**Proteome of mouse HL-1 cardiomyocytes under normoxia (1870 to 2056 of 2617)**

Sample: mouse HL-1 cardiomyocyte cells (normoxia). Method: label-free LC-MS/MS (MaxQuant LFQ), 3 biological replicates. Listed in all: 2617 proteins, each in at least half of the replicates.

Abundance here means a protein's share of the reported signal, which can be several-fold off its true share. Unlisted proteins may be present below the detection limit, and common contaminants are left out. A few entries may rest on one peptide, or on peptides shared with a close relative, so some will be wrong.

| gene | accession | name | abundance (ppm) | seen in |
| --- | --- | --- | --- | --- |
| Casp8 | O89110 | Caspase-8 | 13 | 3/3 |
| Fblim1 | Q71FD7 | Filamin-binding LIM protein 1 | 13 | 3/3 |
| Peg3 | Q3URU2 | Paternally-expressed gene 3 protein | 13 | 2/3 |
| Kif2a/Kif2b | P28740 | Kinesin-like protein KIF2A | 13 | 3/3 |
| Scyl2 | Q8CFE4 | SCY1-like protein 2 | 13 | 3/3 |
| Eppk1 | Q8R0W0 | Epiplakin | 13 | 2/3 |
| Mrpl41 | Q9CQN7 | Large ribosomal subunit protein mL41 | 13 | 3/3 |
| Dtd2 | Q8BHA3 | D-aminoacyl-tRNA deacylase 2 | 13 | 3/3 |
| Gnao1 | P18872 | Guanine nucleotide-binding protein G(o) subunit alpha | 13 | 3/3 |
| Tnpo3 | Q6P2B1 | Transportin-3 | 13 | 3/3 |
| Clpx | Q9JHS4 | ATP-dependent clpX-like chaperone, mitochondrial | 13 | 3/3 |
| Vps28 | Q9D1C8 | Vacuolar protein sorting-associated protein 28 homolog | 13 | 3/3 |
| Cdc42bpb | Q7TT50 | Serine/threonine-protein kinase MRCK beta | 13 | 3/3 |
| Ik | Q9Z1M8 | Protein Red | 12 | 3/3 |
| Elp1 | Q7TT37 | Elongator complex protein 1 | 12 | 2/3 |
| Atp6v0a1 | Q9Z1G4 | V-type proton ATPase 116 kDa subunit a 1 | 12 | 3/3 |
| Sp1 | O89090 | Transcription factor Sp1 | 12 | 3/3 |
| Sh3pxd2b | A2AAY5 | SH3 and PX domain-containing protein 2B | 12 | 2/3 |
| Dap | Q91XC8 | Death-associated protein 1 | 12 | 3/3 |
| Plod1 | Q9R0E2 | Procollagen-lysine,2-oxoglutarate 5-dioxygenase 1 | 12 | 2/3 |
| Git1 | Q68FF6 | ARF GTPase-activating protein GIT1 | 12 | 3/3 |
| Ifi44 | Q8BV66 | Interferon-induced protein 44 | 12 | 3/3 |
| Fah | P35505 | Fumarylacetoacetase | 12 | 3/3 |
| Cirbp | P60824 | Cold-inducible RNA-binding protein | 12 | 3/3 |
| Chmp1a | Q921W0 | Charged multivesicular body protein 1a | 12 | 3/3 |
| Prpf3 | Q922U1 | U4/U6 small nuclear ribonucleoprotein Prp3 | 12 | 3/3 |
| Psmd13 | Q9WVJ2 | 26S proteasome non-ATPase regulatory subunit 13 | 12 | 3/3 |
| Dnajb4 | Q9D832 | DnaJ homolog subfamily B member 4 | 12 | 3/3 |
| Far1 | Q922J9 | Fatty acyl-CoA reductase 1 | 12 | 3/3 |
| S100a1 | D3YUT6 | S100 calcium binding protein A1 | 12 | 3/3 |
| Nit2 | Q9JHW2 | Omega-amidase NIT2 | 12 | 3/3 |
| Lsm12 | Q9D0R8 | Protein LSM12 | 12 | 2/3 |
| Tpm2 | P58774 | Tropomyosin beta chain | 12 | 3/3 |
| H3c1 | P68433 | Histone H3.1 | 12 | 2/3 |
| Sun1 | Q9D666 | SUN domain-containing protein 1 | 12 | 3/3 |
| Mcu | Q3UMR5 | Calcium uniporter protein, mitochondrial | 12 | 3/3 |
| Ikbkg | O88522 | NF-kappa-B essential modulator | 12 | 3/3 |
| Mrps23 | Q8VE22 | Small ribosomal subunit protein mS23 | 12 | 3/3 |
| Psmg3 | Q9CZH3 | Proteasome assembly chaperone 3 | 12 | 3/3 |
| Fv4 | P10404 | MLV-related proviral Env polyprotein | 12 | 3/3 |
| Pex14 | Q9R0A0 | Peroxisomal membrane protein PEX14 | 12 | 3/3 |
| Snx12 | O70493 | Sorting nexin-12 | 12 | 3/3 |
| Ackr2 | O08707 | Atypical chemokine receptor 2 | 12 | 3/3 |
| Edc4 | Q3UJB9 | Enhancer of mRNA-decapping protein 4 | 12 | 3/3 |
| Q9D937 | Q9D937 | Uncharacterized protein C11orf98 homolog | 12 | 3/3 |
| Iscu | Q9D7P6 | Iron-sulfur cluster assembly enzyme ISCU | 12 | 3/3 |
| Vars1 | Q9Z1Q9 | Valine--tRNA ligase | 12 | 3/3 |
| Ndufs2 | Q91WD5 | NADH dehydrogenase [ubiquinone] iron-sulfur protein 2, mitochondrial | 12 | 2/3 |
| Akr7a2 | Q8CG76 | Aflatoxin B1 aldehyde reductase member 2 | 12 | 3/3 |
| Rbm15/Rbm15b | Q0VBL3 | RNA-binding protein 15 | 12 | 3/3 |
| Uqcr10 | Q8R1I1 | Cytochrome b-c1 complex subunit 9 | 12 | 2/3 |
| Ddx27 | Q921N6 | Probable ATP-dependent RNA helicase DDX27 | 12 | 3/3 |
| Clptm1 | Q8VBZ3 | Putative lipid scramblase CLPTM1 | 12 | 3/3 |
| Snx7 | Q9CY18 | Sorting nexin-7 | 12 | 3/3 |
| Sord | Q64442 | Sorbitol dehydrogenase | 12 | 3/3 |
| Sec61a1/Sec61a2 | P61620 | Protein transport protein Sec61 subunit alpha isoform 1 | 12 | 3/3 |
| Gys1 | Q9Z1E4 | Glycogen [starch] synthase, muscle | 12 | 3/3 |
| Atad1 | Q9D5T0 | Outer mitochondrial transmembrane helix translocase | 12 | 3/3 |
| Pfdn5 | Q9WU28 | Prefoldin subunit 5 | 12 | 2/3 |
| Rab3gap2 | Q8BMG7 | Rab3 GTPase-activating protein non-catalytic subunit | 12 | 3/3 |
| Rdh11 | Q9QYF1 | Retinol dehydrogenase 11 | 12 | 2/3 |
| Dhx9 | O70133 | ATP-dependent RNA helicase A | 12 | 3/3 |
| Chmp5 | Q9D7S9 | Charged multivesicular body protein 5 | 11 | 2/3 |
| S100a13 | P97352 | Protein S100-A13 | 11 | 3/3 |
| Ddx56 | Q9D0R4 | Probable ATP-dependent RNA helicase DDX56 | 11 | 3/3 |
| Supt6h | Q62383 | Transcription elongation factor SPT6 | 11 | 2/3 |
| Nup98 | Q6PFD9 | Nuclear pore complex protein Nup98-Nup96 | 11 | 3/3 |
| Map2k3/Map2k6 | O09110 | Dual specificity mitogen-activated protein kinase kinase 3 | 11 | 3/3 |
| Mlec | Q6ZQI3 | Malectin | 11 | 3/3 |
| Sorcs2 | Q9EPR5 | VPS10 domain-containing receptor SorCS2 | 11 | 3/3 |
| Itm2b | O89051 | Integral membrane protein 2B | 11 | 3/3 |
| Srxn1 | Q9D975 | Sulfiredoxin-1 | 11 | 2/3 |
| Hnrnpul2 | Q00PI9 | Heterogeneous nuclear ribonucleoprotein U-like protein 2 | 11 | 2/3 |
| Eif4h | Q9WUK2 | Eukaryotic translation initiation factor 4H | 11 | 3/3 |
| Znfx1 | Q8R151 | NFX1-type zinc finger-containing protein 1 | 11 | 3/3 |
| Ankfy1 | Q810B6 | Rabankyrin-5 | 11 | 3/3 |
| Cnot9 | Q9JKY0 | CCR4-NOT transcription complex subunit 9 | 11 | 3/3 |
| Cherp | Q8CGZ0 | Calcium homeostasis endoplasmic reticulum protein | 11 | 3/3 |
| Mrpl22 | Q8BU88 | Large ribosomal subunit protein uL22m | 11 | 3/3 |
| Helz2 | E9QAM5 | 3'-5' exoribonuclease HELZ2 | 11 | 3/3 |
| Arhgef40 | Q3UPH7 | Rho guanine nucleotide exchange factor 40 | 11 | 3/3 |
| Gtf2b | P62915 | Transcription initiation factor IIB | 11 | 3/3 |
| Naa25 | Q8BWZ3 | N-alpha-acetyltransferase 25, NatB auxiliary subunit | 11 | 3/3 |
| Plbd2 | Q3TCN2 | Putative phospholipase B-like 2 | 11 | 3/3 |
| Nmral1 | Q8K2T1 | NmrA-like family domain-containing protein 1 | 11 | 3/3 |
| Akr1b7 | P21300 | Aldo-keto reductase family 1 member B7 | 11 | 3/3 |
| Blnk | Q9QUN3 | B-cell linker protein | 11 | 3/3 |
| Nat10 | Q8K224 | RNA cytidine acetyltransferase | 11 | 3/3 |
| Sec61g | P60060 | Protein transport protein Sec61 subunit gamma | 11 | 3/3 |
| Zbp1 | Q9QY24 | Z-DNA-binding protein 1 | 11 | 3/3 |
| Rps6ka4 | Q9Z2B9 | Ribosomal protein S6 kinase alpha-4 | 11 | 3/3 |
| Gadd45gip1 | Q9CR59 | Large ribosomal subunit protein mL64 | 11 | 3/3 |
| Rela | Q04207 | Transcription factor p65 | 11 | 3/3 |
| Arf6 | P62331 | ADP-ribosylation factor 6 | 11 | 3/3 |
| Yif1b | Q9CX30 | Protein YIF1B | 11 | 3/3 |
| Iws1 | Q8C1D8 | Protein IWS1 homolog | 11 | 3/3 |
| Nadk2 | Q8C5H8 | NAD kinase 2, mitochondrial | 11 | 3/3 |
| Ncbp2 | Q9CQ49 | Nuclear cap-binding protein subunit 2 | 11 | 3/3 |
| Atp1b3 | P97370 | Sodium/potassium-transporting ATPase subunit beta-3 | 11 | 3/3 |
| Mical1 | Q8VDP3 | [F-actin]-monooxygenase MICAL1 | 11 | 3/3 |
| Zfr | O88532 | Zinc finger RNA-binding protein | 11 | 3/3 |
| Rida | P52760 | 2-iminobutanoate/2-iminopropanoate deaminase | 11 | 3/3 |
| Trip12 | G5E870 | E3 ubiquitin-protein ligase TRIP12 | 11 | 3/3 |
| Mrps26 | Q80ZS3 | Small ribosomal subunit protein mS26 | 11 | 3/3 |
| Arl1 | P61211 | ADP-ribosylation factor-like protein 1 | 11 | 2/3 |
| Snap23/Snap25 | O09044 | Synaptosomal-associated protein 23 | 11 | 3/3 |
| Farp1 | F8VPU2 | FERM, ARHGEF and pleckstrin domain-containing protein 1 | 11 | 3/3 |
| Nek9 | Q8K1R7 | Serine/threonine-protein kinase Nek9 | 11 | 3/3 |
| Csk/Matk | P41241 | Tyrosine-protein kinase CSK | 11 | 3/3 |
| Dus3l | Q91XI1 | tRNA-dihydrouridine(47) synthase [NAD(P)(+)]-like | 11 | 2/3 |
| Aldh1l2/Aldh1l1 | Q8K009 | Mitochondrial 10-formyltetrahydrofolate dehydrogenase | 11 | 3/3 |
| Nubp1 | Q9R060 | Cytosolic Fe-S cluster assembly factor NUBP1 | 11 | 3/3 |
| Nob1 | Q8BW10 | RNA-binding protein NOB1 | 11 | 3/3 |
| Prune1 | Q8BIW1 | Exopolyphosphatase PRUNE1 | 11 | 3/3 |
| Ivd | Q9JHI5 | Isovaleryl-CoA dehydrogenase, mitochondrial | 11 | 3/3 |
| Camk2d | Q6PHZ2 | Calcium/calmodulin-dependent protein kinase type II subunit delta | 11 | 3/3 |
| Tomm20 | Q9DCC8 | Mitochondrial import receptor subunit TOM20 homolog | 11 | 2/3 |
| Rhoc | Q62159 | Rho-related GTP-binding protein RhoC | 11 | 2/3 |
| Gatad2a | Q8CHY6 | Transcriptional repressor p66 alpha | 11 | 3/3 |
| Golgb1 | E9QAH1 | Golgin B1 | 11 | 2/3 |
| Sec63 | Q8VHE0 | Translocation protein SEC63 homolog | 11 | 2/3 |
| Pex19 | Q8VCI5 | Peroxisomal biogenesis factor 19 | 11 | 3/3 |
| Hsbp1 | Q9CQZ1 | Heat shock factor-binding protein 1 | 11 | 3/3 |
| Iqsec1/Iqsec2 | Q8R0S2 | IQ motif and SEC7 domain-containing protein 1 | 11 | 3/3 |
| Rpap3 | Q9D706 | RNA polymerase II-associated protein 3 | 11 | 3/3 |
| Knstrn | Q9D9Z1 | Small kinetochore-associated protein | 10 | 3/3 |
| Lig3 | P97386 | DNA ligase 3 | 10 | 3/3 |
| Exosc7 | Q9D0M0 | Exosome complex exonuclease RRP42 | 10 | 3/3 |
| Mrps22 | Q9CXW2 | Small ribosomal subunit protein mS22 | 10 | 3/3 |
| Rpl36 | P47964 | Large ribosomal subunit protein eL36 | 10 | 2/3 |
| Exosc1 | Q9DAA6 | Exosome complex component CSL4 | 10 | 3/3 |
| Synpo2 | Q91YE8 | Synaptopodin-2 | 10 | 3/3 |
| Kpna6 | O35345 | Importin subunit alpha-7 | 10 | 3/3 |
| Kifc1 | Q9QWT9 | Kinesin-like protein KIFC1 | 10 | 2/3 |
| Plgrkt | Q9D3P8 | Plasminogen receptor (KT) | 10 | 2/3 |
| Hp1bp3 | Q3TEA8 | Heterochromatin protein 1-binding protein 3 | 10 | 3/3 |
| Uhrf1 | Q8VDF2 | E3 ubiquitin-protein ligase UHRF1 | 10 | 3/3 |
| Spcs2 | Q9CYN2 | Signal peptidase complex subunit 2 | 10 | 3/3 |
| Atp5mg | Q9CPQ8 | ATP synthase F(0) complex subunit g, mitochondrial | 10 | 2/3 |
| Eif2b3 | B1AUN3 | Translation initiation factor eIF2B subunit gamma | 10 | 3/3 |
| Bicd2 | Q921C5 | Protein bicaudal D homolog 2 | 10 | 2/3 |
| Ptgr3 | Q8BGC4 | Prostaglandin reductase-3 | 10 | 3/3 |
| Wdr36 | Q3TA68 | WD repeat domain 36 | 10 | 3/3 |
| Rbx1 | P62878 | E3 ubiquitin-protein ligase RBX1 | 10 | 3/3 |
| Hibadh | Q99L13 | 3-hydroxyisobutyrate dehydrogenase, mitochondrial | 9.9 | 2/3 |
| Bak1 | O08734 | Bcl-2 homologous antagonist/killer | 9.9 | 3/3 |
| Prc1 | Q99K43 | Protein regulator of cytokinesis 1 | 9.9 | 3/3 |
| Hgh1 | Q8C3I8 | Protein HGH1 homolog | 9.9 | 3/3 |
| Ppp1r8 | Q8R3G1 | Nuclear inhibitor of protein phosphatase 1 | 9.9 | 3/3 |
| Parva | Q9EPC1 | Alpha-parvin | 9.9 | 2/3 |
| Ece1 | Q4PZA2 | Endothelin-converting enzyme 1 | 9.8 | 3/3 |
| Cep55 | Q8BT07 | Centrosomal protein of 55 kDa | 9.8 | 3/3 |
| Septin10/Septin14 | Q8C650 | Septin-10 | 9.8 | 2/3 |
| Mia3 | Q8BI84 | Transport and Golgi organization protein 1 homolog | 9.8 | 3/3 |
| Gapvd1 | Q6PAR5 | GTPase-activating protein and VPS9 domain-containing protein 1 | 9.8 | 3/3 |
| Gbe1 | Q9D6Y9 | 1,4-alpha-glucan-branching enzyme | 9.8 | 3/3 |
| Dynap | Q9D7M5 | Dynactin associated protein | 9.8 | 2/3 |
| Gga1/Gga2/Gga3 | Q8R0H9 | ADP-ribosylation factor-binding protein GGA1 | 9.7 | 3/3 |
| Ccdc22 | Q9JIG7 | Coiled-coil domain-containing protein 22 | 9.7 | 2/3 |
| Uba5 | Q8VE47 | Ubiquitin-like modifier-activating enzyme 5 | 9.7 | 3/3 |
| Nhp2 | Q9CRB2 | H/ACA ribonucleoprotein complex subunit 2 | 9.7 | 2/3 |
| Mad2l1 | Q9Z1B5 | Mitotic spindle assembly checkpoint protein MAD2A | 9.7 | 3/3 |
| Nmt2 | O70311 | Glycylpeptide N-tetradecanoyltransferase 2 | 9.6 | 3/3 |
| Hmgb3 | O54879 | High mobility group protein B3 | 9.6 | 2/3 |
| Asph | Q8BSY0 | Aspartyl/asparaginyl beta-hydroxylase | 9.6 | 3/3 |
| Cpsf3 | Q9QXK7 | Cleavage and polyadenylation specificity factor subunit 3 | 9.6 | 2/3 |
| Mtx2 | O88441 | Metaxin-2 | 9.6 | 3/3 |
| Sdf2 | Q9DCT5 | Stromal cell-derived factor 2 | 9.6 | 3/3 |
| Tubal3 | Q3UX10 | Tubulin alpha chain-like 3 | 9.6 | 3/3 |
| Golim4 | Q8BXA1 | Golgi integral membrane protein 4 | 9.5 | 2/3 |
| Ccdc6/Gramd2b | D3YZP9 | Coiled-coil domain-containing protein 6 | 9.5 | 2/3 |
| Gmppb | Q8BTZ7 | Mannose-1-phosphate guanylyltransferase catalytic subunit beta | 9.5 | 3/3 |
| Ehbp1l1 | Q99MS7 | EH domain-binding protein 1-like protein 1 | 9.5 | 3/3 |
| Fhl3 | Q9R059 | Four and a half LIM domains protein 3 | 9.5 | 3/3 |
| Thoc5 | Q8BKT7 | THO complex subunit 5 homolog | 9.5 | 2/3 |
| Oga | Q9EQQ9 | Protein O-GlcNAcase | 9.4 | 3/3 |
| Morc3 | F7BJB9 | MORC family CW-type zinc finger protein 3 | 9.4 | 3/3 |
| Lsm7 | Q9CQQ8 | U6 snRNA-associated Sm-like protein LSm7 | 9.4 | 3/3 |
| Tbc1d22a | Q8R5A6 | TBC1 domain family member 22A | 9.4 | 3/3 |
| Sltm | Q8CH25 | SAFB-like transcription modulator | 9.4 | 3/3 |
| Rprd1b | Q9CSU0 | Regulation of nuclear pre-mRNA domain-containing protein 1B | 9.4 | 3/3 |
| Akr1b10 | G5E895 | aldose reductase | 9.4 | 3/3 |
| Ngdn | Q9DB96 | Neuroguidin | 9.3 | 3/3 |
| Ctbp2 | P56546 | C-terminal-binding protein 2 | 9.3 | 3/3 |
| Pam16 | Q9CQV1 | Mitochondrial import inner membrane translocase subunit TIM16 | 9.3 | 3/3 |
| Utp23 | Q9CX11 | rRNA-processing protein UTP23 homolog | 9.3 | 3/3 |
| Cit | P49025 | Citron Rho-interacting kinase | 9.2 | 3/3 |